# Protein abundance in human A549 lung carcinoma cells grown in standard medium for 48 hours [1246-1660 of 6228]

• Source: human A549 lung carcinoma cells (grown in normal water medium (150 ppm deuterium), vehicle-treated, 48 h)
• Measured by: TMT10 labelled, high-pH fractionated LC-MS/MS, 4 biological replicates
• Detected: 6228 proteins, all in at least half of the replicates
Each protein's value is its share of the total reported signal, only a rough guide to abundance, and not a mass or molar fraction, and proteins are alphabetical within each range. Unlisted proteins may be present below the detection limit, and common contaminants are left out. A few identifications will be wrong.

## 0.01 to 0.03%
• ATP-binding cassette sub-family D member 3 (ABCD3)
• Abl interactor 1 (ABI1)
• Complex I assembly factor ACAD9, mitochondrial (ACAD9)
• Medium-chain specific acyl-CoA dehydrogenase, mitochondrial (ACADM)
• Golgi resident protein GCP60 (ACBD3)
• Acyl-coenzyme A thioesterase 1 (ACOT1/ACOT2)
• Cytosolic acyl coenzyme A thioester hydrolase (ACOT7)
• Disintegrin and metalloproteinase domain-containing protein 9 (ADAM9)
• Acireductone dioxygenase (ADI1)
• Adenosine kinase (ADK)
• Activity-dependent neuroprotector homeobox protein (ADNP)
• Adenylosuccinate synthetase isozyme 2 (ADSS2)
• Actin filament-associated protein 1-like 2 (AFAP1L2)
• Protein ELYS (AHCTF1)
• Adenylate kinase isoenzyme 1 (AK1)
• A-kinase anchor protein 13 (AKAP13)
• A-kinase anchor protein 9 (AKAP9)
• Aldo-keto reductase family 1 member A1 (AKR1A1)
• RAC-beta serine/threonine-protein kinase (AKT2)
• CD166 antigen (ALCAM)
• Anthrax toxin receptor 1 (ANTXR1)
• Annexin A8-like protein 1 (ANXA8L1/ANXA8)
• AP-1 complex subunit gamma-1 (AP1G1)
• ADP-ribosylation factor 1 (ARF1/ARF3)
• ADP-ribosylation factor GTPase-activating protein 1 (ARFGAP1)
• Actin-related protein 2/3 complex subunit 1A (ARPC1A)
• Sodium/potassium-transporting ATPase subunit beta-3 (ATP1B3)
• ATP synthase peripheral stalk subunit b, mitochondrial (ATP5PB)
• V-type proton ATPase subunit B, brain isoform (ATP6V1B2)
• V-type proton ATPase subunit E 1 (ATP6V1E1/ATP6V1E2)
• Ataxin-10 (ATXN10)
• Large proline-rich protein BAG6 (BAG6)
• Bromodomain adjacent to zinc finger domain protein 1A (BAZ1A)
• Basal cell adhesion molecule (BCAM)
• Protein bicaudal C homolog 1 (BICC1)
• Biliverdin reductase A (BLVRA)
• Flavin reductase (NADPH) (BLVRB)
• Basigin (BSG)
• Calcium-binding protein 39 (CAB39)
• Macrophage-capping protein (CAPG)
• F-actin-capping protein subunit alpha-2 (CAPZA2)
• Chromobox protein homolog 5 (CBX5)
• PAT complex subunit CCDC47 (CCDC47)
• Girdin (CCDC88A)
• Cell division cycle protein 27 homolog (CDC27)
• Cyclin-dependent kinase 11B (CDK11B)
• Cyclin-dependent kinase 12 (CDK12)
• CUGBP Elav-like family member 1 (CELF1)
• Centromere protein F (CENPF)
• Ceramide transfer protein (CERT1)
• Liver carboxylesterase 1 (CES1)
• Cofilin-2 (CFL2)
• Chromosome alignment-maintaining phosphoprotein 1 (CHAMP1)
• Charged multivesicular body protein 2b (CHMP2B)
• Charged multivesicular body protein 3 (CHMP3)
• Charged multivesicular body protein 4a (CHMP4A)
• Charged multivesicular body protein 4b (CHMP4B)
• CAP-Gly domain-containing linker protein 2 (CLIP2)
• Clathrin light chain B (CLTB)
• CCHC-type zinc finger nucleic acid binding protein (CNBP)
• Contactin-1 (CNTN1)
• Cytochrome c oxidase assembly factor 6 homolog (COA6)
• Catechol O-methyltransferase (COMT)
• COP9 signalosome complex subunit 2 (COPS2)
• Coronin-1B (CORO1B)
• Cytochrome c oxidase subunit 6C (COX6C)
• Carboxypeptidase D (CPD)
• Complexin-2 (CPLX2)
• Copine-1 (CPNE1)
• Cleavage and polyadenylation specificity factor subunit 1 (CPSF1)
• Cleavage and polyadenylation specificity factor subunit 6 (CPSF6)
• Cleavage and polyadenylation specificity factor subunit 7 (CPSF7)
• Carnitine O-palmitoyltransferase 1, liver isoform (CPT1A)
• Cysteine-rich protein 2 (CRIP2)
• Adapter molecule crk (CRK)
• Crooked neck-like protein 1 (CRNKL1)
• Cleavage stimulation factor subunit 3 (CSTF3)
• C-terminal-binding protein 2 (CTBP2)
• RNA polymerase-associated protein CTR9 homolog (CTR9)
• Cytochrome c1, heme protein, mitochondrial (CYC1)
• CYFIP-related Rac1 interactor B (CYRIB)
• Discoidin, CUB and LCCL domain-containing protein 2 (DCBLD2)
• Probable ATP-dependent RNA helicase DDX10 (DDX10)
• ATP-dependent RNA helicase DDX39A (DDX39A)
• ATP-dependent RNA helicase DDX54 (DDX54)
• 2,4-dienoyl-CoA reductase [(3E)-enoyl-CoA-producing], mitochondrial (DECR1)
• Density-regulated protein (DENR)
• Dihydrofolate reductase (DHFR)
• Probable ATP-dependent RNA helicase DHX37 (DHX37)
• Pre-mRNA-splicing factor ATP-dependent RNA helicase PRP16 (DHX38)
• Putative ATP-dependent RNA helicase DHX57 (DHX57)
• Disco-interacting protein 2 homolog B (DIP2B)
• Exosome complex exonuclease RRP44 (DIS3)
• DnaJ homolog subfamily B member 6 (DNAJB6)
• Dedicator of cytokinesis protein 5 (DOCK5)
• Developmentally-regulated GTP-binding protein 1 (DRG1)
• Deoxyuridine 5'-triphosphate nucleotidohydrolase, mitochondrial (DUT)
• Enhancer of mRNA-decapping protein 4 (EDC4)
• Elongation factor-like GTPase 1 (EFL1)
• Egl nine homolog 1 (EGLN1)
• EH domain-containing protein 4 (EHD4)
• Eukaryotic translation initiation factor 1 (EIF1/EIF1B)
• Translation initiation factor eIF2B subunit alpha (EIF2B1)
• Eukaryotic translation initiation factor 3 subunit F (EIF3F)
• Eukaryotic translation initiation factor 3 subunit K (EIF3K)
• Eukaryotic translation initiation factor 3 subunit M (EIF3M)
• ER membrane protein complex subunit 1 (EMC1)
• Echinoderm microtubule-associated protein-like 1 (EML1)
• Erbin (ERBIN)
• Erlin-2 (ERLIN2)
• RNA-binding protein EWS (EWSR1)
• Exocyst complex component 4 (EXOC4)
• Exosome complex component RRP42 (EXOSC7)
• Fanconi anemia group I protein (FANCI)
• FH1/FH2 domain-containing protein 1 (FHOD1)
• Peptidyl-prolyl cis-trans isomerase FKBP10 (FKBP10)
• FK506-binding protein 15 (FKBP15)
• Peptidyl-prolyl cis-trans isomerase FKBP1A (FKBP1A)
• Peptidyl-prolyl cis-trans isomerase FKBP5 (FKBP5)
• Peptidyl-prolyl cis-trans isomerase FKBP9 (FKBP9)
• Fragile X messenger ribonucleoprotein 1 (FMR1)
• Fibronectin type III domain-containing protein 3B (FNDC3B)
• Forkhead box protein K1 (FOXK1)
• Galactokinase (GALK1)
• H/ACA ribonucleoprotein complex subunit 1 (GAR1)
• 1,4-alpha-glucan-branching enzyme (GBE1)
• Glutamate--cysteine ligase regulatory subunit (GCLM)
• Gamma-glutamylcyclotransferase (GGCT)
• Glutathione hydrolase 1 proenzyme (GGT1/GGT3P/GGT2P)
• Lactoylglutathione lyase (GLO1)
• Guanine nucleotide-binding protein G(I)/G(S)/G(T) subunit beta-1 (GNB1)
• N-acetylglucosamine-6-sulfatase (GNS)
• Golgin subfamily A member 5 (GOLGA5)
• Golgi reassembly-stacking protein 2 (GORASP2)
• Aspartate aminotransferase, cytoplasmic (GOT1)
• G patch domain-containing protein 4 (GPATCH4)
• Glypican-1 (GPC1)
• G-patch domain and KOW motifs-containing protein (GPKOW)
• Growth factor receptor-bound protein 2 (GRB2)
• GrpE protein homolog 1, mitochondrial (GRPEL1)
• Gasdermin-E (GSDME)
• Very-long-chain (3R)-3-hydroxyacyl-CoA dehydratase 3 (HACD3)
• Hydroxyacyl-coenzyme A dehydrogenase, mitochondrial (HADH)
• Histone acetyltransferase type B catalytic subunit (HAT1)
• HBS1-like protein (HBS1L)
• Hepatoma-derived growth factor-related protein 2 (HDGFL2)
• Heme-binding protein 1 (HEBP1)
• E3 ubiquitin-protein ligase HECTD1 (HECTD1)
• Lymphoid-specific helicase (HELLS)
• Probable E3 ubiquitin-protein ligase HERC4 (HERC4)
• Beta-hexosaminidase subunit beta (HEXB)
• Protein HEXIM1 (HEXIM1)
• Adenosine 5'-monophosphoramidase HINT1 (HINT1)
• 15-hydroxyprostaglandin dehydrogenase [NAD(+)] (HPGD)
• Heat shock 70 kDa protein 14 (HSPA14)
• Hsp70-binding protein 1 (HSPBP1)
• Isocitrate dehydrogenase [NADP], mitochondrial (IDH2)
• Immunoglobulin-binding protein 1 (IGBP1)
• Inhibitor of nuclear factor kappa-B kinase-interacting protein (IKBIP)
• Scaffold protein ILK (ILK)
• Integrin-linked kinase-associated serine/threonine phosphatase 2C (ILKAP)
• Inositol monophosphatase 1 (IMPA1)
• Integrin alpha-2 (ITGA2)
• Integrin alpha-6 (ITGA6)
• Integrin beta-5 (ITGB5)
• Jupiter microtubule associated homolog 2 (JPT2)
• Lysine-specific histone demethylase 1A (KDM1A)
• Kinase D-interacting substrate of 220 kDa (KIDINS220)
• Kinesin-like protein KIF2A (KIF2A)
• Kinesin light chain 2 (KLC2)
• Importin subunit alpha-5 (KPNA1)
• KRR1 small subunit processome component homolog (KRR1)
• Endoribonuclease LACTB2 (LACTB2)
• La-related protein 7 (LARP7)
• Ribosomal biogenesis protein LAS1L (LAS1L)
• Delta(14)-sterol reductase LBR (LBR)
• DNA ligase 3 (LIG3)
• LIM domain and actin-binding protein 1 (LIMA1)
• Vesicular integral-membrane protein VIP36 (LMAN2)
• LIM domain only protein 7 (LMO7)
• Prolow-density lipoprotein receptor-related protein 1 (LRP1)
• Alpha-2-macroglobulin receptor-associated protein (LRPAP1)
• Leucine-rich repeat flightless-interacting protein 2 (LRRFIP2)
• Core histone macro-H2A.2 (MACROH2A2)
• Mitotic spindle assembly checkpoint protein MAD2A (MAD2L1)
• Protein mago nashi homolog (MAGOH)
• Dual specificity mitogen-activated protein kinase kinase 2 (MAP2K2)
• MAP7 domain-containing protein 1 (MAP7D1)
• Muscleblind-like protein 1 (MBNL1)
• Mini-chromosome maintenance complex-binding protein (MCMBP)
• NADP-dependent malic enzyme (ME1)
• NAD-dependent malic enzyme, mitochondrial (ME2)
• LRP chaperone MESD (MESD)
• Transport and Golgi organization protein 1 homolog (MIA3)
• E3 ubiquitin-protein ligase Midline-1 (MID1)
• Protein MON2 homolog (MON2)
• Helicase MOV-10 (MOV10)
• Large ribosomal subunit protein uL11m (MRPL11)
• Large ribosomal subunit protein mL39 (MRPL39)
• Large ribosomal subunit protein mL46 (MRPL46)
• Small ribosomal subunit protein mS22 (MRPS22)
• Small ribosomal subunit protein mS23 (MRPS23)
• Small ribosomal subunit protein mS31 (MRPS31)
• Small ribosomal subunit protein uS7m (MRPS7)
• Small ribosomal subunit protein uS9m (MRPS9)
• mRNA turnover protein 4 homolog (MRTO4)
• Bifunctional methylenetetrahydrofolate dehydrogenase/cyclohydrolase, mitochondrial (MTHFD2)
• MYG1 exonuclease (MYG1)
• Myosin-14 (MYH14)
• Unconventional myosin-VI (MYO6)
• Nascent polypeptide-associated complex subunit alpha (NACA)
• NEDD8-activating enzyme E1 regulatory subunit (NAE1)
• NADH dehydrogenase [ubiquinone] 1 alpha subcomplex subunit 10, mitochondrial (NDUFA10)
• NADH dehydrogenase [ubiquinone] 1 alpha subcomplex subunit 2 (NDUFA2)
• Cytochrome c oxidase subunit NDUFA4 (NDUFA4)
• NADH dehydrogenase [ubiquinone] iron-sulfur protein 2, mitochondrial (NDUFS2)
• NADH dehydrogenase [ubiquinone] flavoprotein 1, mitochondrial (NDUFV1)
• Ubiquitin-like protein NEDD8 (NEDD8)
• MKI67 FHA domain-interacting nucleolar phosphoprotein (NIFK)
• Protein NipSnap homolog 1 (NIPSNAP1)
• Glycylpeptide N-tetradecanoyltransferase 1 (NMT1)
• Nicotinamide N-methyltransferase (NNMT)
• Nucleolar complex protein 2 homolog (NOC2L)
• Nucleolar protein 10 (NOL10)
• Nucleolar protein 6 (NOL6)
• Nucleolar protein 14 (NOP14)
• Nitric oxide synthase-interacting protein (NOSIP)
• Sterol-4-alpha-carboxylate 3-dehydrogenase, decarboxylating (NSDHL)
• 5'-nucleotidase domain-containing protein 1 (NT5DC1)
• Nuclear ubiquitous casein and cyclin-dependent kinase substrate 1 (NUCKS1)
• NudC domain-containing protein 1 (NUDCD1)
• NudC domain-containing protein 3 (NUDCD3)
• Cleavage and polyadenylation specificity factor subunit 5 (NUDT21)
• Nuclear pore complex protein Nup107 (NUP107)
• Nuclear pore membrane glycoprotein 210 (NUP210)
• Nucleoporin Nup37 (NUP37)
• Nucleoporin p54 (NUP54)
• 2'-5'-oligoadenylate synthase 3 (OAS3)
• Ornithine aminotransferase, mitochondrial (OAT)
• OCIA domain-containing protein 2 (OCIAD2)
• UDP-N-acetylglucosamine--peptide N-acetylglucosaminyltransferase 110 kDa subunit (OGT)
• Optineurin (OPTN)
• Prolyl 4-hydroxylase subunit alpha-2 (P4HA2)
• Phosphofurin acidic cluster sorting protein 1 (PACS1)
• Serine/threonine-protein kinase PAK 4 (PAK4)
• Protein PALS2 (PALS2)
• Bifunctional 3'-phosphoadenosine 5'-phosphosulfate synthase 1 (PAPSS1)
• Bifunctional 3'-phosphoadenosine 5'-phosphosulfate synthase 2 (PAPSS2)
• Protein mono-ADP-ribosyltransferase PARP4 (PARP4)
• Alpha-parvin (PARVA)
• Protein-L-isoaspartate(D-aspartate) O-methyltransferase (PCMT1)
• Pyruvate dehydrogenase protein X component, mitochondrial (PDHX)
• 6-phosphofructo-2-kinase/fructose-2,6-bisphosphatase 3 (PFKFB3)
• ATP-dependent 6-phosphofructokinase, muscle type (PFKM)
• Phosphopentomutase (PGM2)
• Glucose 1,6-bisphosphate synthase (PGM2L1)
• Phosphoacetylglucosamine mutase (PGM3)
• PHD finger-like domain-containing protein 5A (PHF5A)
• PHD finger protein 6 (PHF6)
• Pleckstrin homology-like domain family B member 2 (PHLDB2)
• 14 kDa phosphohistidine phosphatase (PHPT1)
• Peptidyl-prolyl cis-trans isomerase NIMA-interacting 4 (PIN4)
• Plexin-B2 (PLXNB2)
• Phosphomannomutase 2 (PMM2)
• Mitochondrial-processing peptidase subunit beta (PMPCB)
• DNA polymerase alpha catalytic subunit (POLA1)
• DNA polymerase delta subunit 3 (POLD3)
• Polymerase delta-interacting protein 3 (POLDIP3)
• DNA-directed RNA polymerase I subunit RPA2 (POLR1B)
• Inorganic pyrophosphatase 2, mitochondrial (PPA2)
• Amidophosphoribosyltransferase (PPAT)
• Liprin-beta-1 (PPFIBP1)
• Protein phosphatase methylesterase 1 (PPME1)
• Serine/threonine-protein phosphatase 2A 56 kDa regulatory subunit delta isoform (PPP2R5D)
• Protein phosphatase 3 catalytic subunit alpha (PPP3CA)
• Serine/threonine-protein phosphatase 4 regulatory subunit 3A (PPP4R3A)
• Serine/threonine-protein phosphatase 6 regulatory subunit 3 (PPP6R3)
• Peroxiredoxin-5, mitochondrial (PRDX5)
• cAMP-dependent protein kinase type I-alpha regulatory subunit (PRKAR1A)
• U4/U6 small nuclear ribonucleoprotein Prp4 (PRPF4)
• 26S proteasome non-ATPase regulatory subunit 9 (PSMD9)
• Proteasome activator complex subunit 2 (PSME2)
• PSME3-interacting protein (PSME3IP1)
• Prostaglandin E synthase 2 (PTGES2)
• Tyrosine-protein phosphatase non-receptor type 23 (PTPN23)
• Receptor-type tyrosine-protein phosphatase F (PTPRF)
• Pumilio homolog 1 (PUM1)
• Periodic tryptophan protein 1 homolog (PWP1)
• Paxillin (PXN)
• Pyrroline-5-carboxylate reductase 1, mitochondrial (PYCR1)
• Queuosine 5'-phosphate N-glycosylase/hydrolase (QNG1)
• Ras-related protein Rab-34 (RAB34)
• Rab3 GTPase-activating protein catalytic subunit (RAB3GAP1)
• Ras-related protein Rab-5C (RAB5C)
• Splicing factor 45 (RBM17)
• Probable RNA-binding protein 19 (RBM19)
• Pre-mRNA-splicing factor RBM22 (RBM22)
• RNA-binding protein 26 (RBM26)
• RNA-binding protein 3 (RBM3)
• RNA-binding protein 34 (RBM34)
• RNA-binding protein 8A (RBM8A)
• Reticulocalbin-2 (RCN2)
• Replication factor C subunit 1 (RFC1)
• Replication factor C subunit 2 (RFC2)
• Rho-related GTP-binding protein RhoG (RHOG)
• RNA-binding protein RO60 (RO60)
• Large ribosomal subunit protein uL15 (RPL27A)
• Large ribosomal subunit protein eL37 (RPL37)
• Large ribosomal subunit protein eL43 (RPL37A)
• Small ribosomal subunit protein uS19 (RPS15)
• Ribonucleoside-diphosphate reductase subunit M2 (RRM2)
• Ribosomal RNA processing protein 1 homolog A (RRP1)
• U3 small nucleolar RNA-interacting protein 2 (RRP9)
• Ras suppressor protein 1 (RSU1)
• Protein S100-A10 (S100A10)
• Protein S100-A11 (S100A11)
• Protein S100-A4 (S100A4)
• Phosphatidylinositol-3-phosphatase SAC1 (SACM1L)
• Scaffold attachment factor B2 (SAFB2)
• Serine--tRNA ligase, cytoplasmic (SARS1)
• Protein SCAF11 (SCAF11)
• Secernin-1 (SCRN1)
• Translocation protein SEC63 homolog (SEC63)
• Serpin B9 (SERPINB9)
• Plasminogen activator inhibitor 1 (SERPINE1)
• Actin-histidine N-methyltransferase (SETD3)
• Splicing factor 1 (SF1)
• Small glutamine-rich tetratricopeptide repeat-containing protein alpha (SGTA)
• SH2 domain-containing protein 4A (SH2D4A)
• Adapter SH3BGRL (SH3BGRL)
• SH3 and PX domain-containing protein 2B (SH3PXD2B)
• Mitochondrial adenyl nucleotide antiporter SLC25A24 (SLC25A24)
• ADP/ATP translocase 3 (SLC25A6)
• Solute carrier family 2, facilitated glucose transporter member 1 (SLC2A1)
• Kanadaptin (SLC4A1AP)
• Anion exchange protein 2 (SLC4A2)
• SRA stem-loop-interacting RNA-binding protein, mitochondrial (SLIRP)
• Small acidic protein (SMAP)
• Small nuclear ribonucleoprotein-associated proteins B and B' (SNRPB)
• U2 small nuclear ribonucleoprotein B'' (SNRPB2)
• Sperm-associated antigen 7 (SPAG7)
• Spermatogenesis-associated serine-rich protein 2 (SPATS2)
• SPATS2-like protein (SPATS2L)
• Sepiapterin reductase (SPR)
• Serine palmitoyltransferase 2 (SPTLC2)
• Signal recognition particle 9 kDa protein (SRP9)
• Signal recognition particle receptor subunit beta (SRPRB)
• Single-stranded DNA-binding protein, mitochondrial (SSBP1)
• Cohesin subunit SA-2 (STAG2)
• Serine/threonine-protein kinase 24 (STK24)
• Striatin (STRN)
• Dolichyl-diphosphooligosaccharide--protein glycosyltransferase subunit STT3A (STT3A)
• Surfeit locus protein 6 (SURF6)
• Symplekin (SYMPK)
• Nesprin-1 (SYNE1)
• Synemin (SYNM)
• Serine/threonine-protein kinase TAO1 (TAOK1)
• Tubulin-specific chaperone D (TBCD)
• Transducin beta-like protein 3 (TBL3)
• FAST kinase domain-containing protein 4 (TBRG4)
• Very-long-chain enoyl-CoA reductase (TECR)
• Testis-expressed protein 10 (TEX10)
• THO complex subunit 1 (THOC1)
• THUMP domain-containing protein 1 (THUMPD1)
• Nucleolysin TIAR (TIAL1)
• Mitochondrial import inner membrane translocase subunit TIM44 (TIMM44)
• TIP41-like protein (TIPRL)
• Transmembrane 9 superfamily member 2 (TM9SF2)
• Transmembrane emp24 domain-containing protein 7 (TMED7)
• Transmembrane emp24 domain-containing protein 9 (TMED9)
• Transmembrane protein 214 (TMEM214)
• Protein O-mannosyl-transferase TMTC3 (TMTC3)
• Transportin-3 (TNPO3)
• Mitochondrial import receptor subunit TOM40 homolog (TOMM40)
• Targeting protein for Xklp2 (TPX2)
• TNF receptor-associated factor 2 (TRAF2)
• Cdc42-interacting protein 4 (TRIP10)
• tRNA (guanine(37)-N(1))-methyltransferase (TRMT5)
• Elongation factor Ts, mitochondrial (TSFM)
• Tumor susceptibility gene 101 protein (TSG101)
• Translin (TSN)
• Translin-associated protein X (TSNAX)
• Tetratricopeptide repeat protein 27 (TTC27)
• Tubulin alpha-1C chain (TUBA1C)
• Tubulin alpha-4A chain (TUBA4A)
• Tubulin beta chain (TUBB)
• Tubulin beta-3 chain (TUBB3)
• Twinfilin-2 (TWF2)
• Splicing factor U2AF 35 kDa subunit (U2AF1)
• Splicing factor U2AF 65 kDa subunit (U2AF2)
• NEDD8-activating enzyme E1 catalytic subunit (UBA3)
• SUMO-conjugating enzyme UBC9 (UBE2I)
• Ubiquitin-conjugating enzyme E2 K (UBE2K)
• NEDD8-conjugating enzyme Ubc12 (UBE2M)
• Ubiquitin domain-containing protein UBFD1 (UBFD1)
• Ubiquitin-like domain-containing CTD phosphatase 1 (UBLCP1)
• Ubiquilin-1 (UBQLN1)
• Ubiquitin recognition factor in ER-associated degradation protein 1 (UFD1)
• Cytochrome b-c1 complex subunit 7 (UQCRB)
• Ubiquitin carboxyl-terminal hydrolase 47 (USP47)
• U3 small nucleolar RNA-associated protein 6 homolog (UTP6)
• Versican core protein (VCAN)
• Vacuolar protein sorting-associated protein 4B (VPS4B)
• WASH complex subunit 5 (WASHC5)
• WD repeat-containing protein 43 (WDR43)
• WD repeat-containing protein 75 (WDR75)
• Y-box-binding protein 3 (YBX3)
• Synaptobrevin homolog YKT6 (YKT6)
• ATP-dependent zinc metalloprotease YME1L1 (YME1L1)
• YTH domain-containing family protein 2 (YTHDF2)
• YTH domain-containing family protein 3 (YTHDF3)
• Zinc finger CCCH domain-containing protein 11A (ZC3H11A)
• Zinc finger CCCH domain-containing protein 14 (ZC3H14)
• DBIRD complex subunit ZNF326 (ZNF326)
• Zinc finger Ran-binding domain-containing protein 2 (ZRANB2)